== At5g28840 GDP-mannose 3,5-epimerase in Arabidopsis thaliana ==

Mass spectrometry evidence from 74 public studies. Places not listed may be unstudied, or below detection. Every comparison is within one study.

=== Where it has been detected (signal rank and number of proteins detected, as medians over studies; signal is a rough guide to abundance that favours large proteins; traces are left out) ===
- seedling	no. 280 of 3800 (21 studies, middle half 220 to 370)
- seedling (Arabidopsis thaliana with Actinacidiphila bryophytorum)	no. 260 of 2400 (1 study)
- rosette	no. 270 of 2500 (5 studies, 130 to 690)
- seedling (Arabidopsis thaliana with Actinacidiphila cocklensis)	no. 270 of 2400 (1 study)
- whole plant	no. 390 of 4600 (5 studies, 290 to 1200)
- shoot	no. 490 of 4400 (5 studies, 120 to 1700)
- leaf	no. 350 of 2100 (17 studies, middle half 280 to 510)
- leaf epidermis	no. 480 of 3700 (1 study)
- seed	no. 340 of 1400 (3 studies, 220 to 510)
- leaf epidermis (Arabidopsis thaliana with Fusarium graminearum)	no. 540 of 3600 (1 study)
- cell suspension culture	no. 710 of 4800 (1 study)
- dry seed	no. 570 of 2800 (1 study)
- mature pollen	no. 860 of 3700 (1 study)
- embryo	no. 650 of 1900 (1 study)
- root	no. 1200 of 5700 (6 studies, 600 to 2700)
- cultured cells	no. 1400 of 3500 (3 studies, 1200 to 1700)

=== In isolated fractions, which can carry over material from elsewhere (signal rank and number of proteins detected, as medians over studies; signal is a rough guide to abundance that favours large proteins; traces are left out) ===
- leaf, endogenous peptides	no. 40 of 180 (1 study)
- cotyledon, soluble fraction	no. 160 of 1800 (1 study)
- hypocotyl, cytosol	no. 230 of 2900 (1 study)
- seed, polysomes	no. 440 of 5300 (1 study)
- seed, monosomes	no. 590 of 6300 (1 study)
- chloroplasts	no. 460 of 3700 (1 study)
- leaf, membranes	no. 420 of 2600 (1 study)
- cell suspension culture, soluble fraction	no. 660 of 6000 (1 study)
- leaf, apoplastic fluid	no. 390 of 1300 (1 study)
- shoot, thylakoids	no. 650 of 2600 (1 study)

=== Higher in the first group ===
- 24 h white light vs 0 h (etiolated) [whole seedlings of Arabidopsis thaliana Col-0 grown 3 days in the dark]: 1.8-fold (n=3)
- 48 h white light vs 0 h (etiolated) [whole seedlings of Arabidopsis thaliana Col-0 grown 3 days in the dark]: 2.2-fold (n=3)
- 72 h white light vs 0 h (etiolated) [whole seedlings of Arabidopsis thaliana Col-0 grown 3 days in the dark]: 2.6-fold (n=3)
- 96 h white light vs 0 h (etiolated) [whole seedlings of Arabidopsis thaliana Col-0 grown 3 days in the dark]: 2.5-fold (n=3)

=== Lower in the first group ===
- lincomycin vs untreated, in gun1-102 mutant [6-day-old Arabidopsis thaliana gun1-102 mutant seedlings]: 1.5-fold (n=3)
- nitrogen starvation vs control with nitrogen [Arabidopsis thaliana Col-0 plants]: 1.8-fold (n=4)
- nitrogen starvation vs control with nitrogen, in atg5 knockout [Arabidopsis thaliana plants]: 1.6-fold (n=4)
- nitrogen starvation vs control with nitrogen, in atg7 knockout [Arabidopsis thaliana plants]: 1.5-fold (n=4)

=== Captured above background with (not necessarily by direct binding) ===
- PNET1-TurboID pull-down vs wild type [streptavidin pull-downs of biotinylated proteins from 4-day-old Arabidopsis thaliana seedlings]: 2.4-fold (n=2)

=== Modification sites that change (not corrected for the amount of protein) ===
- K291 ubiquitination (K-ε-GG) (Q93VR3): dexamethasone (10 µM, 6 h, VND7 induction) vs mock, in VND7-VP16-GR line [10-day-old Arabidopsis thaliana seedlings]: 1.8-fold lower (n=4)
- K346 ubiquitination (K-ε-GG) (Q93VR3): dexamethasone (10 µM, 6 h, VND7 induction) vs mock, in VND7-VP16-GR line [10-day-old Arabidopsis thaliana seedlings]: quantified only in VND7 mock (n=4)